## PF3D7_1406800, Glideosome associated protein with multiple membrane spans 3, Plasmodium falciparum

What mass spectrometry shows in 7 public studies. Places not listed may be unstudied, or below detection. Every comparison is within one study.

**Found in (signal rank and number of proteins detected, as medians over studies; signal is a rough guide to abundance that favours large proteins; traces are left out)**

  gametocytes: #260 of 4300 (1 study)
  cultured cells (Plasmodium falciparum with Homo sapiens): #410 of 2500 (1 study)
  cultured cells: #500 of 3500 (3 studies, 160 to 830)
  asexual blood stage (Plasmodium falciparum with Homo sapiens): #3600 of 5900 (1 study)

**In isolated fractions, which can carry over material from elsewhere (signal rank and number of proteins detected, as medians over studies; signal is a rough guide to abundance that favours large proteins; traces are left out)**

  gametocytes, 25-35% sucrose fraction: #35 of 1600 (1 study)
  gametocytes, 35-45% sucrose fraction: #140 of 1700 (1 study)
  gametocytes, 45-60% sucrose fraction: #210 of 1700 (1 study)

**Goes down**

  Plasmodium falciparum gametocytes in cultured human red blood cells; GD1 knockout vs wild type, day 3: 1.6-fold (n=5)
  Plasmodium falciparum gametocytes in cultured human red blood cells; GD1 knockout vs wild type, day 5: 2.6-fold (n=5)

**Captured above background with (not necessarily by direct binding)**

  streptavidin pull-downs from Plasmodium falciparum PfPhIL1-BirA-GFP blood-stage parasites vs streptavidin pull-downs from Plasmodium falciparum 3D7 blood-stage parasites; PhIL1-BirA-GFP with biotin vs wild-type 3D7 with biotin: 21-fold (n=2)
  streptavidin pull-downs from Plasmodium falciparum PfPhIL1-BirA-GFP blood-stage parasites, biotinylated peptide eluate vs streptavidin pull-downs from Plasmodium falciparum 3D7 blood-stage parasites, biotinylated peptide eluate; PhIL1-BirA-GFP with biotin vs wild-type 3D7 with biotin: 12-fold (n=2)